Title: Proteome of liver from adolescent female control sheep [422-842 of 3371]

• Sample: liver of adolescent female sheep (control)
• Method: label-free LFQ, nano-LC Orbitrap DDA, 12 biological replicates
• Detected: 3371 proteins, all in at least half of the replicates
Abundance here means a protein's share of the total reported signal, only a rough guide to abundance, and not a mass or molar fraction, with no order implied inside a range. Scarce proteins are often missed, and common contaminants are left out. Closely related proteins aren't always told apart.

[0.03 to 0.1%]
Collagen type VI alpha 1 chain (COL6A1) from Ovis aries; Cathepsin D (CTSD) from Ovis aries; 2-hydroxyacyl-CoA lyase 1 (HACL1) from Ovis aries; pyrophosphatase (Inorganic) 2 (PPA2) from Bos taurus; Serine hydroxymethyltransferase, mitochondrial (SHMT2) from Bos taurus; Uncharacterized protein (W5Q8J3) from Ovis aries.

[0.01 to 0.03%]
Sulfotransferase (A0A287AYE9) from Sus scrofa; Uncharacterized protein (A0A287BNS9) from Sus scrofa; Aminoadipate-semialdehyde synthase (AASS) from Ovis aries; ABCD3 protein (ABCD3) from Bos taurus; Acyl-CoA dehydrogenase family member 10 (ACAD10) from Bos taurus; Acyl-CoA dehydrogenase family member 8 (ACAD8) from Ovis aries; Medium-chain specific acyl-CoA dehydrogenase, mitochondrial (ACADM) from Sus scrofa; Acetyl-CoA acetyltransferase, mitochondrial (ACAT1) from Bos taurus; Acyl-coenzyme A oxidase (ACOX1) from Ovis aries; Acyl-coenzyme A oxidase (ACOX3) from Ovis aries; Alpha-actinin-1 (ACTN1) from Bos taurus; Actinin alpha 4 (ACTN4) from Ovis aries; Actin-related protein 2 (ACTR2) from Bos taurus; Actin-related protein 3 (ACTR3) from Bos taurus; ADAM metallopeptidase domain 19 (ADAM19) from Equus caballus.
Adenosine kinase (ADK) from Ovis aries; Serine--pyruvate aminotransferase (AGXT) from Bos taurus; AHNAK nucleoprotein (AHNAK) from Ovis aries; GTP:AMP phosphotransferase AK3, mitochondrial (AK3) from Bos taurus; Aldehyde dehydrogenase family 16 member A1 (ALDH16A1) from Ovis aries; Aldehyde dehydrogenase, mitochondrial (ALDH2) from Sus scrofa; Delta-1-pyrroline-5-carboxylate dehydrogenase, mitochondrial (ALDH4A1) from Bos taurus; Aldehyde dehydrogenase 5 family member A1 (ALDH5A1) from Ovis aries; Amidohydrolase domain containing 1 (AMDHD1) from Ovis aries; Annexin (ANXA1) from Ovis aries; AP-2 complex subunit beta (AP2B1) from Bos taurus; Acylaminoacyl-peptide hydrolase (APEH) from Ovis aries; Adipocyte plasma membrane associated protein (APMAP) from Ovis aries; Apolipoprotein A1 (APOA1) from Ovis aries; Apolipoprotein B (APOB) from Ovis aries.
Apolipoprotein E (APOE) from Ovis aries; ADP-ribosylation factor 1 (ARF1/ARF3) from Bos taurus; Actin-related protein 2/3 complex subunit 1A (ARPC1A) from Bos taurus; Arsenite methyltransferase (AS3MT) from Ovis aries; Asialoglycoprotein receptor 2 (ASGR2) from Ovis aries; Aspartate dehydrogenase domain containing (ASPDH) from Ovis aries; Aspartate beta-hydroxylase (ASPH) from Ovis aries; 5-aminoimidazole-4-carboxamide ribonucleotide formyltransferase/IMP cyclohydrolase (ATIC) from Ovis aries; Copper transport protein ATOX1 (ATOX1) from Ovis aries; Sodium/potassium-transporting ATPase subunit alpha-1 (ATP1A1) from Ovis aries; Sodium/potassium-transporting ATPase subunit beta-1 (ATP1B1) from Ovis aries; ATP synthase F(1) complex subunit gamma, mitochondrial (ATP5F1C) from Bos taurus; ATP synthase F(0) complex subunit f, mitochondrial (ATP5MF) from Bos taurus; ATP synthase F(0) complex subunit g, mitochondrial (ATP5MG) from Bos taurus; ATP synthase F(0) complex subunit k, mitochondrial (ATP5MK) from Bos taurus.
ATP synthase peripheral stalk subunit F6, mitochondrial (ATP5PF) from Bos taurus; Lipase (B2LSM5) from Ovis aries; Gamma-butyrobetaine hydroxylase 1 (BBOX1) from Ovis aries; BCKDHA protein (BCKDHA) from Bos taurus; Biliverdin reductase B (BLVRB) from Ovis aries; Complement component 1 Q subcomponent-binding protein, mitochondrial (C1QBP) from Bos taurus; Uncharacterized protein (C2) from Ovis aries; Calumenin (CALU) from Bos taurus; Cullin associated and neddylation dissociated 1 (CAND1) from Ovis aries; Adenylyl cyclase-associated protein 1 (CAP1) from Bos taurus; Calpain-2 catalytic subunit (CAPN2) from Bos taurus; F-actin-capping protein subunit alpha-1 (CAPZA1) from Sus scrofa; F-actin-capping protein subunit beta (CAPZB) from Bos taurus; Calcium regulated heat stable protein 1 (CARHSP1) from Bos taurus; 3-oxoacyl-[acyl-carrier-protein] reductase (CBR4) from Bos taurus.
Cystathionine beta-synthase (CBS) from Bos taurus; Uncharacterized protein (CCT2) from Ovis aries; Chaperonin containing TCP1 subunit 5 (CCT5) from Bos taurus; T-complex protein 1 subunit zeta (CCT6A) from Bos taurus; T-complex protein 1 subunit eta (CCT7) from Bos taurus; T-complex protein 1 subunit theta (CCT8) from Bos taurus; CDGSH iron-sulfur domain-containing protein 1 (CISD1) from Bos taurus; Creatine kinase B-type (CKB) from Bos taurus; Chloride intracellular channel protein 4 (CLIC4) from Bos taurus; Carboxymethylenebutenolidase homolog (CMBL) from Bos taurus; UMP-CMP kinase (CMPK1) from Bos taurus; Carnosine dipeptidase 2 (CNDP2) from Ovis aries; Canopy 2 homolog (Zebrafish) (CNPY2) from Bos taurus; Collagen type XIV alpha 1 chain (COL14A1) from Ovis aries; Collagen type VI alpha 2 chain (COL6A2) from Bos taurus.
Catechol O-methyltransferase (COMT) from Equus caballus; Catechol O-methyltransferase (COMT) from Bos taurus; Coatomer subunit alpha (COPA) from Bos taurus; Coatomer subunit beta (COPB1) from Sus scrofa; Coatomer subunit beta' (COPB2) from Bos taurus; Coatomer subunit gamma-1 (COPG1) from Bos taurus; Coronin (CORO1B) from Bos taurus; Cytochrome c oxidase subunit 4 isoform 1, mitochondrial (COX4I1) from Bos taurus; Cytochrome c oxidase subunit 5A, mitochondrial (COX5A) from Bos taurus; Cytochrome c oxidase subunit 6B1 (COX6B1) from Bos taurus; Ceruloplasmin (CP) from Ovis aries; Coproporphyrinogen oxidase (CPOX) from Bos taurus; Carnitine O-palmitoyltransferase (CPT1A) from Bos taurus; Cysteine-rich protein 2 (CRIP2) from Bos taurus; Crystallin lambda 1 (CRYL1) from Ovis aries.
Citrate synthase (CS) from Ovis aries; Cystathionine gamma-lyase (CTH) from Ovis aries; Catenin alpha 1 (CTNNA1) from Ovis aries; Cathepsin Z (CTSZ) from Bos taurus; Cytochrome b5 type B (CYB5B) from Ovis aries; Cytochrome c1, heme protein, mitochondrial (CYC1) from Bos taurus; Cytochrome c (CYCS) from Ovis aries; Cytochrome P450 family 2 subfamily B member 6 (CYP2B6) from Ovis aries; Cytochrome P450, family 2, subfamily C, polypeptide 18 (CYP2C18) from Bos taurus; Cytochrome P450 family 7 subfamily B member 1 (CYP7B1) from Ovis aries; Cytochrome P450 family 8 subfamily B member 1 (CYP8B1) from Ovis aries; Aspartyl-tRNA synthetase (DARS) from Ovis aries; Dihydrolipoamide acetyltransferase component of pyruvate dehydrogenase complex (DBT) from Ovis aries; DNA damage-binding protein 1 (DDB1) from Bos taurus; Spliceosome RNA helicase DDX39B (DDX39B) from Bos taurus.
2,4-dienoyl-CoA reductase 2 (DECR2) from Ovis aries; Dehydrogenase/reductase 1 (DHRS1) from Bos taurus; ATP-dependent RNA helicase A (DHX9) from Bos taurus; Diaphanous related formin 1 (DIAPH1) from Ovis aries; Dihydrolipoyllysine-residue acetyltransferase component of pyruvate dehydrogenase complex (DLAT) from Bos taurus; Dihydrolipoyllysine-residue succinyltransferase component of 2-oxoglutarate dehydrogenase complex, mitochondrial (DLST) from Bos taurus; Dimethylglycine dehydrogenase (DMGDH) from Ovis aries; Dipeptidyl peptidase 3 (DPP3) from Bos taurus; Dipeptidyl peptidase 4 (DPP4) from Ovis aries; Dihydropyrimidinase-related protein 2 (DPYSL2) from Bos taurus; Desmoplakin (DSP) from Bos taurus; Dynein cytoplasmic 1 heavy chain 1 (DYNC1H1) from Ovis aries; Dynein light chain 2, cytoplasmic (DYNLL2) from Bos taurus; Elongation factor 1-beta (EEF1B) from Bos taurus; Eukaryotic translation elongation factor 1 delta transcript variant 2 (eef1d) from Bos taurus.
EH domain containing 3 (EHD3) from Ovis aries; Eukaryotic initiation factor 4A-I (EIF4A1) from Bos taurus; Eukaryotic initiation factor 4A-II (EIF4A2) from Bos taurus; Eukaryotic translation initiation factor 4 gamma 1 (EIF4G1) from Ovis aries; Elastin microfibril interfacer 1 (EMILIN1) from Ovis aries; Enolase superfamily member 1 (ENOSF1) from Ovis aries; Ectonucleoside triphosphate diphosphohydrolase 5 (ENTPD5) from Sus scrofa; EPM2A interacting protein 1 (EPM2AIP1) from Ovis aries; Epiplakin 1 (EPPK1) from Sus scrofa; Glutamyl-prolyl-tRNA synthetase (EPRS) from Ovis aries; Prothrombin (F2) from Ovis aries; Sulfotransferase (F7CNE5) from Equus caballus; Fumarylacetoacetase (FAH) from Bos taurus; Uncharacterized protein (FAHD2A) from Ovis aries; FGGY carbohydrate kinase domain containing (FGGY) from Bos taurus.
Peptidyl-prolyl cis-trans isomerase FKBP2 (FKBP2) from Bos taurus; Peptidylprolyl isomerase (FKBP4) from Ovis aries; Filamin A (FLNA) from Ovis aries; Uncharacterized protein (FTCD) from Bos taurus; Uncharacterized protein (G3MWH0) from Bos taurus; Galectin (GAL1) from Capra hircus; Uncharacterized protein (GBA3) from Bos taurus; GTP cyclohydrolase 1 feedback regulatory protein (GCHFR) from Bos taurus; Glutamate-cysteine ligase catalytic subunit (GCLC) from Ovis aries; Glycine cleavage system H protein, mitochondrial (GCSH) from Bos taurus; GFPT1 protein (GFPT1) from Bos taurus; Glycerol kinase (GK) from Bos taurus; Glycine cleavage system P protein (GLDC) from Bos taurus; Glycerate kinase (GLYCTK) from Ovis aries; Aspartate aminotransferase, cytoplasmic (GOT1) from Sus scrofa.
Aspartate aminotransferase, mitochondrial (GOT2) from Sus scrofa; Glutathione peroxidase 1 (GPX1) from Bos taurus; Glyoxylate and hydroxypyruvate reductase (GRHPR) from Bos taurus; Gelsolin isoform b (GSN) from Ovis aries; Glutathione S-transferase Mu 1 (GSTM1) from Bos taurus; Glutathione S-transferase (GSTM3) from Bos taurus; Hemagglutinin glycoprotein (H) from Rinderpest virus; Histone H1.2 (H1-2) from Bos taurus; Histone H2A type 2-C (H2AC20) from Bos taurus; Core histone macro-H2A (H2AFY) from Sus scrofa; 3-hydroxyanthranilate 3,4-dioxygenase (HAAO) from Ovis aries; Hemoglobin subunit beta (HBB) from Equus caballus; Heparin binding growth factor (HDGF) from Ovis aries; High density lipoprotein binding protein (HDLBP) from Ovis aries; Heme binding protein 1 (HEBP1) from Ovis aries.
Adenosine 5'-monophosphoramidase HINT2 (HINT2) from Bos taurus; 3-hydroxymethyl-3-methylglutaryl-CoA lyase (HMGCL) from Ovis aries; Heterogeneous nuclear ribonucleoprotein A3 (HNRNPA3) from Sus scrofa; Heterogeneous nuclear ribonucleoprotein F (HNRNPF) from Bos taurus; Heterogeneous nuclear ribonucleoprotein L (HNRNPL) from Bos taurus; Heterogeneous nuclear ribonucleoprotein M (HNRNPM) from Bos taurus; Heterogeneous nuclear ribonucleoprotein U (Scaffold attachment factor A) (HNRNPU) from Bos taurus; Hypoxanthine-guanine phosphoribosyltransferase (HPRT1) from Sus scrofa; Hemopexin (HPX) from Ovis aries; Estradiol 17-beta-dehydrogenase 11-like protein (HSD17B11) from Equus caballus; Hydroxysteroid (17-beta) dehydrogenase 4 (HSD17B4) from Bos taurus; Hydroxypyruvate isomerase (putative) (HYI) from Ovis aries; Hypoxia up-regulated 1 (HYOU1) from Ovis aries; Isopentenyl-diphosphate delta isomerase 1 (IDI1) from Ovis aries; IlvB acetolactate synthase like (ILVBL) from Ovis aries.
Isochorismatase domain-containing protein 1 (ISOC1) from Bos taurus; Isochorismatase domain containing 2 (ISOC2) from Ovis aries; Ketohexokinase (KHK) from Ovis aries; Kynureninase (KYNU) from Ovis aries; Major capsid protein L1 (L1) from Equus caballus papillomavirus 4; Uncharacterized protein (LACTB) from Sus scrofa; Endoribonuclease LACTB2 (LACTB2) from Bos taurus; Lymphocyte cytosolic protein 1 (LCP1) from Ovis aries; Lectin, mannose binding 1 (LMAN1) from Ovis aries; Lectin, mannose binding 2 (LMAN2) from Ovis aries; Lamin A/C (LMNA) from Ovis aries; Histone H3.1 (LOC100053259) from Bos taurus; Cytochrome P450 family 4 subfamily A member 11 (LOC100064020) from Equus caballus; Amine oxidase (LOC100065767) from Equus caballus; Tubulin alpha chain (LOC100158003) from Sus scrofa.
Sulfotransferase (LOC100300896) from Bos taurus; UDP-glucuronosyltransferase (LOC100515222) from Sus scrofa; Nucleophosmin (LOC101102605) from Sus scrofa; Lysozyme (LOC101102714) from Ovis aries; Uncharacterized protein (LOC101106409) from Ovis aries; Glutathione S-transferase (LOC101107831) from Capra hircus; Uncharacterized protein (LOC101108092) from Ovis aries; Uncharacterized protein (LOC101108419) from Ovis aries; 5-hydroxyisourate hydrolase (LOC101109035) from Ovis aries; 60S ribosomal protein L6 (LOC101109212) from Ovis aries; UDP-glucuronosyltransferase (LOC101110177) from Ovis aries; UDP-glucuronosyltransferase (LOC101110449) from Ovis aries; Uncharacterized protein (LOC101110727) from Ovis aries; Amine oxidase (LOC101113086) from Ovis aries; Uncharacterized protein (LOC101113831) from Ovis aries.
Platelet glycoprotein 4 (LOC101114861) from Capra hircus; Uncharacterized protein (LOC101115172) from Ovis aries; Uncharacterized protein (LOC101115671) from Ovis aries; Uncharacterized protein (LOC101117146) from Ovis aries; Uncharacterized protein (LOC101118372) from Ovis aries; UDP-glucuronosyltransferase (LOC101119393) from Ovis aries; Uncharacterized protein (LOC443475) from Ovis aries; NADP-dependent oxidoreductase domain-containing protein (LOC782884) from Bos taurus; Lon protease homolog, mitochondrial (LONP1) from Ovis aries; Leucine-rich repeat-containing protein 59 (LRRC59) from Bos taurus; Terpene cyclase/mutase family member (LSS) from Ovis aries; Leukotriene A(4) hydrolase (LTA4H) from Ovis aries; Lumican (LUM) from Ovis aries; Acyl-protein thioesterase 1 (LYPLA1) from Bos taurus; Microtubule-actin crosslinking factor 1 (MACF1) from Ovis aries.
Alpha-mannosidase (MAN2B1) from Ovis aries; Uncharacterized protein (MATR3) from Sus scrofa; Methylcrotonoyl-CoA carboxylase 1 (MCCC1) from Ovis aries; Methylmalonyl-CoA epimerase (MCEE) from Ovis aries; Multiple coagulation factor deficiency 2 (MCFD2) from Bos taurus; DNA replication licensing factor MCM7 (MCM7) from Bos taurus; Malate dehydrogenase (MDH2) from Equus caballus; Microsomal glutathione S-transferase 1 (MGST1) from Ovis aries; Mercaptopyruvate sulfurtransferase (MPST) from Sus scrofa; Moesin (MSN) from Ovis aries; Methionine sulfoxide reductase A (MSRA) from Ovis aries; Cytochrome c oxidase subunit 2 (MT-CO2) from Capra hircus; S-methyl-5-thioadenosine phosphorylase (MTAP) from Ovis aries; Mitochondrial carrier homolog 2 (MTCH2) from Bos taurus; MTHFD1 protein (MTHFD1) from Bos taurus.
Diphosphomevalonate decarboxylase (MVD) from Ovis aries; Myosin heavy chain 14 (MYH14) from Ovis aries; Myosin IB (MYO1B) from Ovis aries; Myosin IC (MYO1C) from Ovis aries; N-acylethanolamine acid amidase (NAAA) from Ovis aries; NAD kinase 2, mitochondrial (NADK2) from Ovis aries; Alpha-soluble NSF attachment protein (NAPA) from Bos taurus; Nicotinate phosphoribosyltransferase (NAPRT) from Bos taurus; NAD(P)H-hydrate epimerase (NAXE) from Bos taurus; NADH dehydrogenase [ubiquinone] 1 alpha subcomplex subunit 10, mitochondrial (NDUFA10) from Ovis aries; Cytochrome c oxidase subunit NDUFA4 (NDUFA4) from Bos taurus; Uncharacterized protein (NDUFA9) from Ovis aries; NADH:ubiquinone oxidoreductase core subunit S3 (NDUFS3) from Equus caballus; NADH dehydrogenase [ubiquinone] flavoprotein 1, mitochondrial (NDUFV1) from Bos taurus; Omega-amidase NIT2 (NIT2) from Bos taurus.
NmrA-like family domain-containing protein 1 (NMRAL1) from Bos taurus; NAD(P) dependent steroid dehydrogenase-like (NSDHL) from Ovis aries; Glycine N-phenylacetyltransferase (O77512) from Bos taurus; Oxoglutarate dehydrogenase (OGDH) from Ovis aries; MHC class I antigen (ovar-MHCI-D3) from Ovis aries; Protein disulfide-isomerase (P4HB) from Bos taurus; Polyadenylate-binding protein 1 (PABPC1) from Bos taurus; Uncharacterized protein (PAPSS2) from Ovis aries; Phenazine biosynthesis like protein domain containing (PBLD) from Ovis aries; Pyruvate dehydrogenase E1 component subunit alpha (PDHA1) from Equus caballus; Protein disulfide isomerase family A member 5 (PDIA5) from Ovis aries; PDZ domain containing 1 (PDZK1) from Ovis aries; ATP-dependent 6-phosphofructokinase (PFKL) from Ovis aries; Phosphoglycerate kinase 1 (PGK1) from Equus caballus; Pipecolic acid and sarcosine oxidase (PIPOX) from Ovis aries.
Pyruvate kinase (PKLR) from Ovis aries; Pyruvate kinase (PKM) from Ovis aries; Plectin (PLEC) from Bos taurus; Plasminogen (PLG) from Ovis aries; Serine/threonine-protein phosphatase 2A 65 kDa regulatory subunit A alpha isoform (PPP2R1A) from Bos taurus; Peroxiredoxin-1 (PRDX1) from Bos taurus; Peroxiredoxin 2 (PRDX2) from Ovis aries; Proline and arginine rich end leucine rich repeat protein (PRELP) from Ovis aries; Protein kinase C substrate 80K-H (PRKCSH) from Ovis aries; Proteasome subunit alpha type-1 (PSMA1) from Bos taurus; Proteasome subunit alpha type-2 (PSMA2) from Bos taurus; Proteasome subunit alpha type-4 (PSMA4) from Bos taurus; Proteasome subunit alpha type-5 (PSMA5) from Bos taurus; Proteasome subunit alpha type-7 (PSMA7) from Bos taurus; Proteasome subunit beta type-1 (PSMB1) from Bos taurus.
26S proteasome regulatory subunit 8 (PSMC5) from Bos taurus; PSMD1 protein (PSMD1) from Bos taurus; 26S proteasome non-ATPase regulatory subunit 2 (PSMD2) from Bos taurus; Proteasome activator subunit 2 (PSME2) from Ovis aries; Polypyrimidine tract-binding protein 1 (PTBP1) from Bos taurus; Prostaglandin E synthase 3 (PTGES3) from Bos taurus; Uncharacterized protein (PTGR2) from Ovis aries; Ras-related protein Rab-2A-like protein (RAB2A) from Equus caballus; GTP-binding nuclear protein Ran (RAN) from Bos taurus; RB binding protein 9, serine hydrolase (RBBP9) from Ovis aries; Retinol binding protein 4 (RBP4) from Capra hircus; Retinol binding protein 5 (RBP5) from Ovis aries; Microsomal NAD+-dependent retinol dehydrogenase 4 (RDH16) from Bos taurus; Receptor interacting serine/threonine kinase 1 (RIPK1) from Ovis aries; Ribonuclease/angiogenin inhibitor 1 (RNH1) from Bos taurus.
Large ribosomal subunit protein uL16 (RPL10/RPL10L) from Ovis aries; Large ribosomal subunit protein uL1 (RPL10A) from Bos taurus; Large ribosomal subunit protein uL11 (RPL12) from Bos taurus; Uncharacterized protein (RPL18) from Ovis aries; Large ribosomal subunit protein uL14 (RPL23) from Bos taurus; Large ribosomal subunit protein uL23 (RPL23A) from Bos taurus; Large ribosomal subunit protein eL27 (RPL27) from Bos taurus; Large ribosomal subunit protein uL3 (RPL3) from Bos taurus; Large ribosomal subunit protein eL30 (RPL30) from Bos taurus; Large ribosomal subunit protein uL18 (RPL5) from Bos taurus; Large ribosomal subunit protein uL30 (RPL7) from Bos taurus; Large ribosomal subunit protein eL8 (RPL7A) from Bos taurus; Large ribosomal subunit protein uL10 (RPLP0) from Bos taurus; Large ribosomal subunit protein P1 (RPLP1) from Bos taurus; Large ribosomal subunit protein P2 (RPLP2) from Bos taurus.
Ribophorin II (RPN2) from Ovis aries; Small ribosomal subunit protein uS17 (RPS11) from Bos taurus; Small ribosomal subunit protein eS12 (RPS12) from Bos taurus; Small ribosomal subunit protein uS15 (RPS13) from Bos taurus; Small ribosomal subunit protein uS9 (RPS16) from Bos taurus; Small ribosomal subunit protein uS5 (RPS2) from Bos taurus; Small ribosomal subunit protein eS1 (RPS3A) from Bos taurus; Small ribosomal subunit protein eS4 (RPS4) from Bos taurus; Small ribosomal subunit protein eS7 (RPS7) from Bos taurus; Small ribosomal subunit protein eS8 (RPS8) from Bos taurus; Regulator of telomere elongation helicase 1 (RTEL1) from Bos taurus; RUN and SH3 domain containing 1 (RUSC1) from Ovis aries; Small COPII coat GTPase SAR1B (SAR1B) from Bos taurus; Sarcosine dehydrogenase (SARDH) from Bos taurus; Seryl-tRNA synthetase (SARS) from Ovis aries.
Saccharopine dehydrogenase (putative) (SCCPDH) from Ovis aries; Protein SCO1 homolog, mitochondrial (SCO1) from Bos taurus; Succinate dehydrogenase (quinone) (SDHA) from Bos taurus; SEC14-like protein 2 (SEC14L2) from Bos taurus; SEC14 like lipid binding 6 (SEC14L6) from Ovis aries; Protein transport protein Sec23A (SEC23A) from Bos taurus; SEC31 homolog A, COPII coat complex component (SEC31A) from Ovis aries; Serine hydrolase like 2 (SERHL2) from Ovis aries; Alpha-1-antiproteinase (SERPINA1) from Ovis aries; Serpin family G member 1 (SERPING1) from Ovis aries; Splicing factor 3b subunit 2 (SF3B2) from Equus caballus; Sideroflexin-1 (SFXN1) from Ovis aries; Serine hydroxymethyltransferase (SHMT2) from Ovis aries; Solute carrier family 25 member 1 (SLC25A1) from Equus caballus; Mitochondrial dicarboxylate carrier (SLC25A10) from Bos taurus.
Solute carrier family 25 member 20 (SLC25A20) from Equus caballus; Mitochondrial carnitine/acylcarnitine carrier protein (SLC25A20) from Bos taurus; Mitochondrial glutamate carrier 1 (SLC25A22) from Bos taurus; Uncharacterized protein (SLC25A3) from Ovis aries; Structural maintenance of chromosomes protein (SMC4) from Bos taurus; Spermine synthase (SMS) from Bos taurus; Spectrin alpha, erythrocytic 1 (SPTA1) from Ovis aries; Signal recognition particle subunit SRP54 (SRP54) from Bos taurus; Translocon-associated protein subunit delta (SSR4) from Bos taurus; Heat shock 70kD protein binding protein (ST13) from Bos taurus; Signal transducer and activator of transcription (STAT3) from Bos taurus; Sulfotransferase (SULT1B1) from Ovis aries; Surfeit locus protein 4 (SURF4) from Bos taurus; Transgelin-2 (TAGLN2) from Bos taurus; Threonyl-tRNA synthetase (TARS) from Ovis aries.
T-complex 1 (TCP1) from Equus caballus; Mitochondrial import inner membrane translocase subunit Tim8 A (TIMM8A) from Bos taurus; Transmembrane emp24 domain-containing protein 10 (TMED10) from Bos taurus; Uncharacterized protein (TMED2) from Sus scrofa; Transmembrane p24 trafficking protein 9 (TMED9) from Sus scrofa; Translocase of outer mitochondrial membrane 70 (TOMM70) from Bos taurus; Tropomyosin alpha-3 chain (TPM3) from Bos taurus; Tripeptidyl peptidase 1 (TPP1) from Ovis aries; TNF receptor associated protein 1 (TRAP1) from Ovis aries; Tetratricopeptide repeat domain 38 (TTC38) from Ovis aries; Tubulin tyrosine ligase like 12 (TTLL12) from Ovis aries; Tubulin alpha-4A chain (TUBA4A) from Bos taurus; Tubulin beta-4A chain (TUBB4A) from Bos taurus; Thioredoxin domain containing 5 (TXNDC5) from Ovis aries; UDP glucuronosyltransferase family 2 member A3 (UGT2A3) from Ovis aries.
2-oxo-4-hydroxy-4-carboxy-5-ureidoimidazoline decarboxylase (URAD) from Bos taurus; USO1 vesicle transport factor (USO1) from Ovis aries; Vesicle-associated membrane protein-associated protein B (VAPB) from Bos taurus; Vinculin (VCL) from Bos taurus; Vacuolar protein sorting-associated protein 35 (VPS35) from Bos taurus; von Willebrand factor A domain containing 8 (VWA8) from Ovis aries; Uncharacterized protein (W5NUX8) from Ovis aries; Dolichyl-diphosphooligosaccharide--protein glycosyltransferase subunit 1 (W5P1S6) from Ovis aries; Uncharacterized protein (W5P8F9) from Ovis aries; Uncharacterized protein (W5PH55) from Ovis aries; UDP-glucuronosyltransferase (W5PHZ3) from Ovis aries; Uncharacterized protein (W5PJJ7) from Ovis aries; Uncharacterized protein (W5PL86) from Ovis aries; Uncharacterized protein (W5PP77) from Ovis aries; Uncharacterized protein (W5PVY6) from Ovis aries.
Serine--pyruvate aminotransferase (W5QAB6) from Ovis aries; Uncharacterized protein (W5QAS1) from Ovis aries; Uncharacterized protein (W5QB25) from Ovis aries; T-complex protein 1 subunit delta (W5QFZ3) from Ovis aries; Uncharacterized protein (W5QHD5) from Ovis aries; Uncharacterized protein (W5QHZ5) from Ovis aries; WD repeat-containing protein 1 (WDR1) from Bos taurus; Xanthine dehydrogenase (XDH) from Ovis aries; 14-3-3 protein beta/alpha (YWHAB) from Sus scrofa; 14-3-3 protein gamma (YWHAG) from Ovis aries; 14-3-3 protein zeta/delta (YWHAZ) from Bos taurus; Uncharacterized protein (ZC3H4) from Bos taurus.

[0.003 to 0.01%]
ADP-ribosylation factor 6 (ARF6) from Sus scrofa; Atlastin GTPase 3 (ATL3) from Bos taurus; Uncharacterized protein (DHFR) from Bos taurus; Enoyl-CoA hydratase domain-containing protein 2, mitochondrial (ECHDC2) from Bos taurus; Junction plakoglobin (JUP) from Bos taurus; Karyopherin subunit beta 1 (KPNB1) from Bos taurus; Nicotinamide N-methyltransferase (LOC511161) from Bos taurus; ADP-ribose glycohydrolase MACROD1 (MACROD1) from Bos taurus; 26S proteasome regulatory subunit 10B (PSMC6) from Bos taurus.
Proteasome 26S subunit, non-ATPase 5 (PSMD5) from Ovis aries; Large ribosomal subunit protein eL21 (RPL21) from Capra hircus; Signal transducer and activator of transcription (STAT1) from Ovis aries; Valyl-tRNA synthetase (VARS) from Bos taurus.